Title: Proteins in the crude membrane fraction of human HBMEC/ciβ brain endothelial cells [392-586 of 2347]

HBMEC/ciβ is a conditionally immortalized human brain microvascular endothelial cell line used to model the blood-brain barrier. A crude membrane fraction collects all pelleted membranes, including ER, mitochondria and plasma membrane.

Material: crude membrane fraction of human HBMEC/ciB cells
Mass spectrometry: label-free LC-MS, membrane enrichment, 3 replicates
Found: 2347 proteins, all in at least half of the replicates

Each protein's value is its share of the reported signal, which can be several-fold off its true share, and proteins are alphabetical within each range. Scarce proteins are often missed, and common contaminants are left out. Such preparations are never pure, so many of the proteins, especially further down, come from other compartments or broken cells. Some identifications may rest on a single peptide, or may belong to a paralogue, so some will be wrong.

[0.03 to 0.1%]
ABCC1 (Multidrug resistance-associated protein 1) [P33527]: usual location: cell membrane and basolateral cell membrane; ABHD10 (Palmitoyl-protein thioesterase ABHD10, mitochondrial) [Q9NUJ1]: usual location: mitochondrion; ACAA1 (3-ketoacyl-CoA thiolase, peroxisomal) [P09110]: usual location: peroxisome; ACAA2 (3-ketoacyl-CoA thiolase, mitochondrial) [P42765]: usual location: mitochondrion; ACOT13 (Acyl-coenzyme A thioesterase 13) [Q9NPJ3]: usual location: cytoplasm and cytosol; ACSL4 (Long-chain-fatty-acid--CoA ligase 4) [O60488]: usual location: mitochondrion and peroxisome; ACTR3 (Actin-related protein 3) [P61158]: usual location: cytoplasm and cytoskeleton; ADAM9 (Disintegrin and metalloproteinase domain-containing protein 9) [Q13443]: usual location: cell membrane and secreted; AK3 (GTP:AMP phosphotransferase AK3, mitochondrial) [Q9UIJ7]: usual location: mitochondrion; AKAP12 (A-kinase anchor protein 12) [Q02952]: usual location: cytoplasm and cell cortex; AP2B1 (AP-2 complex subunit beta) [P63010]: usual location: cell membrane and membrane; AP2M1 (AP-2 complex subunit mu) [Q96CW1]: usual location: cell membrane and membrane; ARPC4 (Actin-related protein 2/3 complex subunit 4) [P59998]: usual location: cytoplasm and cytoskeleton; ASPH (Aspartyl/asparaginyl beta-hydroxylase) [Q12797]: usual location: endoplasmic reticulum and sarcoplasmic reticulum membrane; ATP5ME (ATP synthase F(0) complex subunit e, mitochondrial) [P56385]: usual location: mitochondrion; ATP5MG (ATP synthase F(0) complex subunit g, mitochondrial) [O75964]: usual location: mitochondrion; ATP6V0A1 (V-type proton ATPase 116 kDa subunit a 1) [Q93050]: usual location: cytoplasmic vesicle and clathrin-coated vesicle membrane; ATP6V1A (V-type proton ATPase catalytic subunit A) [P38606]: usual location: cytoplasm and cytosol; ATP6V1B2 (V-type proton ATPase subunit B, brain isoform) [P21281]: usual location: apical cell membrane and melanosome.
BST2 (Bone marrow stromal antigen 2) [Q10589]: usual location: Golgi and cell membrane; CACYBP (Calcyclin-binding protein) [Q9HB71]: usual location: nucleus and cytoplasm; CAND1 (Cullin-associated NEDD8-dissociated protein 1) [Q86VP6]: usual location: cytoplasm and nucleus; CAVIN2 (Caveolae-associated protein 2) [O95810]: usual location: cytoplasm and cytosol; CD151 (CD151 antigen) [P48509]: usual location: cell membrane; CD47 (Leukocyte surface antigen CD47) [Q08722]: usual location: cell membrane; CDH5 (Cadherin-5) [P33151]: usual location: cell junction and adherens junction; CHP1 (Calcineurin B homologous protein 1) [Q99653]: usual location: nucleus and cytoplasm; CLDN11 (Claudin-11) [O75508]: usual location: cell junction and tight junction; CLIC1 (Chloride intracellular channel protein 1) [O00299]: usual location: nucleus and cytoplasm; CLIC4 (Chloride intracellular channel protein 4) [Q9Y696]: usual location: cytoplasm and cytoskeleton; CNP (2',3'-cyclic-nucleotide 3'-phosphodiesterase) [P09543]: usual location: membrane and melanosome; COLGALT1 (Procollagen galactosyltransferase 1) [Q8NBJ5]: usual location: endoplasmic reticulum; COMT (Catechol O-methyltransferase) [P21964]: usual location: cytoplasm and cell membrane; COPB2 (Coatomer subunit beta') [P35606]: usual location: cytoplasm and cytosol; COPG1 (Coatomer subunit gamma-1) [Q9Y678]: usual location: cytoplasm and Golgi; COX7A2 (Cytochrome c oxidase subunit 7A2, mitochondrial) [P14406]: usual location: mitochondrion; CSE1L (Exportin-2) [P55060]: usual location: cytoplasm and nucleus; CYFIP1 (Cytoplasmic FMR1-interacting protein 1) [Q7L576]: usual location: cytoplasm and perinuclear region.
DDX3X (ATP-dependent RNA helicase DDX3X) [O00571]: usual location: cell membrane and nucleus; DLAT (Dihydrolipoyllysine-residue acetyltransferase component of pyruvate dehydrogenase complex, mitochondrial) [P10515]: usual location: mitochondrion; DNAJB11 (DnaJ homolog subfamily B member 11) [Q9UBS4]: usual location: endoplasmic reticulum; DPM1 (Dolichol-phosphate mannosyltransferase subunit 1) [O60762]: usual location: endoplasmic reticulum; ECE1 (Endothelin-converting enzyme 1) [P42892]: usual location: cell membrane; EEF1D (Elongation factor 1-delta) [P29692]: usual location: nucleus; EHD1 (EH domain-containing protein 1) [Q9H4M9]: usual location: recycling endosome membrane and early endosome membrane; EPRS1 (Bifunctional glutamate/proline--tRNA ligase) [P07814]: usual location: cytoplasm and cytosol; ERLIN1 (Erlin-1) [O75477]: usual location: endoplasmic reticulum; ERO1A (ERO1-like protein alpha) [Q96HE7]: usual location: endoplasmic reticulum and Golgi; F11R (Junctional adhesion molecule A) [Q9Y624]: usual location: cell junction and tight junction; FSCN1 (Fascin) [Q16658]: usual location: cytoplasm and cytosol; GLB1 (Beta-galactosidase) [P16278]: usual location: lysosome and cytoplasm; GNA11 (Guanine nucleotide-binding protein subunit alpha-11) [P29992]: usual location: cell membrane and cytoplasm; GSTP1 (Glutathione S-transferase P) [P09211]: usual location: cytoplasm and mitochondrion; HCCS (Holocytochrome c-type synthase) [P53701]: usual location: mitochondrion and membrane; HMGB1 (High mobility group protein B1) [P09429]: usual location: nucleus and chromosome; HMOX2 (Heme oxygenase 2) [P30519]: usual location: microsome membrane and endoplasmic reticulum; HNRNPA2B1 (Heterogeneous nuclear ribonucleoproteins A2/B1) [P22626]: usual location: nucleus and nucleoplasm.
HPCAL1 (Hippocalcin-like protein 1) [P37235]: usual location: membrane; HSDL2 (Hydroxysteroid dehydrogenase-like protein 2) [Q6YN16]: usual location: peroxisome and mitochondrion; HSPA4 (Heat shock 70 kDa protein 4) [P34932]: usual location: cytoplasm; IDH3A (Isocitrate dehydrogenase [NAD] subunit alpha, mitochondrial) [P50213]: usual location: mitochondrion; IKBIP (Inhibitor of nuclear factor kappa-B kinase-interacting protein) [Q70UQ0]: usual location: endoplasmic reticulum; ITGA3 (Integrin alpha-3) [P26006]: usual location: cell membrane and cell projection; JUP (Junction plakoglobin) [P14923]: usual location: cell junction and adherens junction; KTN1 (Kinectin) [Q86UP2]: usual location: endoplasmic reticulum; LACTB (Serine beta-lactamase-like protein LACTB, mitochondrial) [P83111]: usual location: mitochondrion; LAMTOR1 (Ragulator complex protein LAMTOR1) [Q6IAA8]: usual location: lysosome and late endosome membrane; LAP3 (Cytosol aminopeptidase) [P28838]: usual location: cytoplasm; LMAN2 (Vesicular integral-membrane protein VIP36) [Q12907]: usual location: endoplasmic reticulum and Golgi; LMNA (Prelamin-A/C) [P02545]: usual location: nucleus and nucleoplasm; MAGT1 (Dolichyl-diphosphooligosaccharide--protein glycosyltransferase subunit MAGT1) [Q9H0U3]: usual location: cell membrane and endoplasmic reticulum; MANF (Mesencephalic astrocyte-derived neurotrophic factor) [P55145]: usual location: secreted and endoplasmic reticulum; ME2 (NAD-dependent malic enzyme, mitochondrial) [P23368]: usual location: mitochondrion; MLEC (Malectin) [Q14165]: usual location: endoplasmic reticulum; MTDH (Protein LYRIC) [Q86UE4]: usual location: endoplasmic reticulum and nucleus; MYDGF (Myeloid-derived growth factor) [Q969H8]: usual location: secreted and endoplasmic reticulum.
MYL12A (Myosin regulatory light chain 12A) [P19105]; MYO1D (Unconventional myosin-Id) [O94832]: usual location: cytoplasm and perikaryon; MYO6 (Unconventional myosin-VI) [Q9UM54]: usual location: Golgi and nucleus; NCLN (BOS complex subunit NCLN) [Q969V3]: usual location: endoplasmic reticulum; NDUFA4 (Cytochrome c oxidase subunit NDUFA4) [O00483]: usual location: mitochondrion; NDUFA5 (NADH dehydrogenase [ubiquinone] 1 alpha subcomplex subunit 5) [Q16718]: usual location: mitochondrion; NDUFA8 (NADH dehydrogenase [ubiquinone] 1 alpha subcomplex subunit 8) [P51970]: usual location: mitochondrion; NDUFS1 (NADH-ubiquinone oxidoreductase 75 kDa subunit, mitochondrial) [P28331]: usual location: mitochondrion; NME2 (Nucleoside diphosphate kinase B) [P22392]: usual location: cytoplasm and cell projection; NOS3 (Nitric oxide synthase 3) [P29474]: usual location: cell membrane and membrane; NSDHL (Sterol-4-alpha-carboxylate 3-dehydrogenase, decarboxylating) [Q15738]: usual location: endoplasmic reticulum and lipid droplet; OAS2 (2'-5'-oligoadenylate synthase 2) [P29728]: usual location: cytoplasm and perinuclear region; OCIAD1 (OCIA domain-containing protein 1) [Q9NX40]: usual location: endosome; OGDH (2-oxoglutarate dehydrogenase complex component E1) [Q02218]: usual location: mitochondrion and nucleus; P3H1 (Prolyl 3-hydroxylase 1) [Q32P28]: usual location: endoplasmic reticulum and secreted; PABPC1 (Polyadenylate-binding protein 1) [P11940]: usual location: cytoplasm and stress granule; PARP9 (Protein mono-ADP-ribosyltransferase PARP9) [Q8IXQ6]: usual location: cytoplasm and cytosol; PDCD6IP (Programmed cell death 6-interacting protein) [Q8WUM4]: usual location: cytoplasm and cytosol; PDLIM1 (PDZ and LIM domain protein 1) [O00151]: usual location: cytoplasm and cytoskeleton.
PGD (6-phosphogluconate dehydrogenase, decarboxylating) [P52209]: usual location: cytoplasm; PGRMC1 (Membrane-associated progesterone receptor component 1) [O00264]: usual location: microsome membrane and smooth endoplasmic reticulum membrane; PLOD1 (Procollagen-lysine,2-oxoglutarate 5-dioxygenase 1) [Q02809]: usual location: rough endoplasmic reticulum membrane; PLOD3 (Multifunctional procollagen lysine hydroxylase and glycosyltransferase LH3) [O60568]: usual location: rough endoplasmic reticulum and endoplasmic reticulum; PLP2 (Proteolipid protein 2) [Q04941]: usual location: membrane; PNPT1 (Polyribonucleotide nucleotidyltransferase 1, mitochondrial) [Q8TCS8]: usual location: cytoplasm and mitochondrion; PODXL (Podocalyxin) [O00592]: usual location: apical cell membrane and cell projection; PON2 (Serum paraoxonase/arylesterase 2) [Q15165]: usual location: membrane; PPP2R1A (Serine/threonine-protein phosphatase 2A 65 kDa regulatory subunit A alpha isoform) [P30153]: usual location: cytoplasm and nucleus; PRDX6 (Peroxiredoxin-6) [P30041]: usual location: cytoplasm and lysosome; PTGES3 (Prostaglandin E synthase 3) [Q15185]: usual location: cytoplasm; PTTG1IP (Pituitary tumor-transforming gene 1 protein-interacting protein) [P53801]: usual location: membrane and cytoplasm; RAB10 (Ras-related protein Rab-10) [P61026]: usual location: cytoplasmic vesicle membrane and Golgi; RAB14 (Ras-related protein Rab-14) [P61106]: usual location: recycling endosome and early endosome membrane; RAB21 (Ras-related protein Rab-21) [Q9UL25]: usual location: endoplasmic reticulum and Golgi; RAB34 (Ras-related protein Rab-34) [Q9BZG1]: usual location: cytoplasm and Golgi; RAB6A (Ras-related protein Rab-6A) [P20340]: usual location: Golgi and cytoplasmic vesicle; RAN (GTP-binding nuclear protein Ran) [P62826]: usual location: nucleus and cytoplasm; RCN3 (Reticulocalbin-3) [Q96D15]: usual location: endoplasmic reticulum.
RHOG (Rho-related GTP-binding protein RhoG) [P84095]: usual location: cell membrane; RPL11 (Large ribosomal subunit protein uL5) [P62913]: usual location: nucleus and nucleolus; RPL19 (Large ribosomal subunit protein eL19) [P84098]: usual location: cytoplasm; RPL35A (Large ribosomal subunit protein eL33) [P18077]: usual location: cytoplasm; RPL36 (Large ribosomal subunit protein eL36) [Q9Y3U8]: usual location: cytoplasm and cytosol; RPL5 (Large ribosomal subunit protein uL18) [P46777]: usual location: cytoplasm and nucleus; RPS10 (Small ribosomal subunit protein eS10) [P46783]: usual location: cytoplasm and nucleus; RPS12 (Small ribosomal subunit protein eS12) [P25398]: usual location: cytoplasm and nucleus; RPS25 (Small ribosomal subunit protein eS25) [P62851]: usual location: cytoplasm; RPS6 (Small ribosomal subunit protein eS6) [P62753]: usual location: cytoplasm and nucleus; RRAS (Ras-related protein R-Ras) [P10301]: usual location: cell membrane; RRBP1 (Ribosome-binding protein 1) [Q9P2E9]: usual location: endoplasmic reticulum; SAMM50 (Sorting and assembly machinery component 50 homolog) [Q9Y512]: usual location: mitochondrion and cytoplasm; SEC11A (Signal peptidase complex catalytic subunit SEC11A) [P67812]: usual location: endoplasmic reticulum; SEC61B (Protein transport protein Sec61 subunit beta) [P60468]: usual location: endoplasmic reticulum; SEC63 (Translocation protein SEC63 homolog) [Q9UGP8]: usual location: endoplasmic reticulum; SEPTIN2 (Septin-2) [Q15019]: usual location: cytoplasm and cytoskeleton; SEPTIN7 (Septin-7) [Q16181]: usual location: cytoplasm and chromosome; SET (Protein SET) [Q01105]: usual location: cytoplasm and cytosol.
SLC16A3 (Monocarboxylate transporter 4) [O15427]: usual location: cell membrane and basolateral cell membrane; SLC1A5 (Neutral amino acid transporter B(0)) [Q15758]: usual location: cell membrane and melanosome; SNTB2 (Beta-2-syntrophin) [Q13425]: usual location: membrane and cytoplasmic vesicle; SOD1 (Superoxide dismutase [Cu-Zn]) [P00441]: usual location: cytoplasm and nucleus; SQSTM1 (Sequestosome-1) [Q13501]: usual location: cytoplasmic vesicle and autophagosome; STIP1 (Stress-induced-phosphoprotein 1) [P31948]: usual location: cytoplasm and nucleus; STMN1 (Stathmin) [P16949]: usual location: cytoplasm and cytoskeleton; STT3B (Dolichyl-diphosphooligosaccharide--protein glycosyltransferase subunit STT3B) [Q8TCJ2]: usual location: endoplasmic reticulum; STX7 (Syntaxin-7) [O15400]: usual location: early endosome membrane; STXBP3 (Syntaxin-binding protein 3) [O00186]: usual location: cytoplasm and cytosol; SUCLG1 (Succinate--CoA ligase [ADP/GDP-forming] subunit alpha, mitochondrial) [P53597]: usual location: mitochondrion; SUCLG2 (Succinate--CoA ligase [GDP-forming] subunit beta, mitochondrial) [Q96I99]: usual location: mitochondrion; SYPL1 (Synaptophysin-like protein 1) [Q16563]: usual location: cytoplasmic vesicle membrane and melanosome; TAPBP (Tapasin) [O15533]: usual location: endoplasmic reticulum; TECR (Very-long-chain enoyl-CoA reductase) [Q9NZ01]: usual location: endoplasmic reticulum; TIMM44 (Mitochondrial import inner membrane translocase subunit TIM44) [O43615]: usual location: mitochondrion; TM9SF3 (Transmembrane 9 superfamily member 3) [Q9HD45]: usual location: membrane; TMED7 (Transmembrane emp24 domain-containing protein 7) [Q9Y3B3]: usual location: endoplasmic reticulum and Golgi; TMX1 (Thioredoxin-related transmembrane protein 1) [Q9H3N1]: usual location: endoplasmic reticulum and mitochondrion.
TOMM22 (Mitochondrial import receptor subunit TOM22 homolog) [Q9NS69]: usual location: mitochondrion; TPM4 (Tropomyosin alpha-4 chain) [P67936]: usual location: cytoplasm and cytoskeleton; TUBB4B (Tubulin beta-4B chain) [P68371]: usual location: cytoplasm and cytoskeleton; TUBB6 (Tubulin beta-6 chain) [Q9BUF5]: usual location: cytoplasm and cytoskeleton; UQCRFS1 (Cytochrome b-c1 complex subunit Rieske, mitochondrial) [P47985]: usual location: mitochondrion; VCL (Vinculin) [P18206]: usual location: cell membrane and cell junction; YWHAB (14-3-3 protein beta/alpha) [P31946]: usual location: cytoplasm and melanosome; YWHAQ (14-3-3 protein theta) [P27348]: usual location: cytoplasm.

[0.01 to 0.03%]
ABCE1 (ATP-binding cassette sub-family E member 1) [P61221]: usual location: cytoplasm and mitochondrion; ARPC2 (Actin-related protein 2/3 complex subunit 2) [O15144]: usual location: cytoplasm and cytoskeleton; CLTA (Clathrin light chain A) [P09496]: usual location: cytoplasmic vesicle membrane and membrane; CRIP2 (Cysteine-rich protein 2) [P52943]; DHX9 (ATP-dependent RNA helicase A) [Q08211]: usual location: nucleus and nucleoplasm; EHD4 (EH domain-containing protein 4) [Q9H223]: usual location: early endosome membrane and recycling endosome membrane; EPB41L2 (Band 4.1-like protein 2) [O43491]: usual location: cytoplasm and cytoskeleton; ETF1 (Eukaryotic peptide chain release factor subunit 1) [P62495]: usual location: cytoplasm; FAF2 (FAS-associated factor 2) [Q96CS3]: usual location: cytoplasm and lipid droplet; GSTO1 (Glutathione S-transferase omega-1) [P78417]: usual location: cytoplasm and cytosol; IARS1 (Isoleucine--tRNA ligase, cytoplasmic) [P41252]: usual location: cytoplasm and cytosol.
ILF3 (Interleukin enhancer-binding factor 3) [Q12906]: usual location: nucleus and nucleolus; IMPDH2 (Inosine-5'-monophosphate dehydrogenase 2) [P12268]: usual location: cytoplasm and nucleus; KHSRP (Far upstream element-binding protein 2) [Q92945]: usual location: nucleus and cytoplasm; NIPSNAP3A (Protein NipSnap homolog 3A) [Q9UFN0]: usual location: cytoplasm and cytosol; NRP1 (Neuropilin-1) [O14786]: usual location: secreted and mitochondrion; PCYOX1 (Prenylcysteine oxidase 1) [Q9UHG3]: usual location: lysosome; PDCD6 (Programmed cell death protein 6) [O75340]: usual location: endoplasmic reticulum and cytoplasmic vesicle; PFKP (ATP-dependent 6-phosphofructokinase, platelet type) [Q01813]: usual location: cytoplasm; PPA2 (Inorganic pyrophosphatase 2, mitochondrial) [Q9H2U2]: usual location: mitochondrion; RCN2 (Reticulocalbin-2) [Q14257]: usual location: endoplasmic reticulum; RPS17 (Small ribosomal subunit protein eS17) [P08708]: usual location: cytoplasm and nucleus.
RPS20 (Small ribosomal subunit protein uS10) [P60866]: usual location: cytoplasm; RPS9 (Small ribosomal subunit protein uS4) [P46781]: usual location: cytoplasm and nucleus; RTN3 (Reticulon-3) [O95197]: usual location: endoplasmic reticulum and Golgi; SAR1A (Small COPII coat GTPase SAR1A) [Q9NR31]: usual location: endoplasmic reticulum and Golgi; SLC25A1 (Tricarboxylate transport protein, mitochondrial) [P53007]: usual location: mitochondrion; SPCS3 (Signal peptidase complex subunit 3) [P61009]: usual location: endoplasmic reticulum; STX12 (Syntaxin-12) [Q86Y82]: usual location: endosome membrane and Golgi; TIMM50 (Mitochondrial import inner membrane translocase subunit TIM50) [Q3ZCQ8]: usual location: mitochondrion and nucleus; TMCO1 (Calcium load-activated calcium channel) [Q9UM00]: usual location: endoplasmic reticulum and Golgi; TPD52L2 (Tumor protein D54) [O43399]; TXN (Thioredoxin) [P10599]: usual location: nucleus and cytoplasm.
TXNDC12 (Thioredoxin domain-containing protein 12) [O95881]: usual location: endoplasmic reticulum; VAPB (Vesicle-associated membrane protein-associated protein B/C) [O95292]: usual location: endoplasmic reticulum.